**LOC100805016 – Uncharacterized protein in Glycine max [C6TGZ7]**

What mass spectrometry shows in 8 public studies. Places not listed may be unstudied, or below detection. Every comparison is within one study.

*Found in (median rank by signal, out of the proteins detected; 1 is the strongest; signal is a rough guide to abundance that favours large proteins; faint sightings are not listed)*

alternative protein food	#250 of 4300 (1 study)
tofu	#150 of 1300 (1 study)
miso (microbial community with Glycine max)	#140 of 1200 (1 study)
radicle	#300 of 3100 (1 study)
tempeh (microbial community with Glycine max)	#200 of 1100 (1 study)
leaf	#470 of 1800 (3 studies, 420 to 600)
root	#920 of 5500 (1 study)
leaf (Glycine max with Tetranychus urticae)	#590 of 840 (1 study)
seed	#1900 of 3500 (1 study)

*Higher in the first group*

first trifoliate leaves of soybean (Williams 82) seedlings grown hydroponically; low phosphate vs high phosphate: 2.8× (n=3)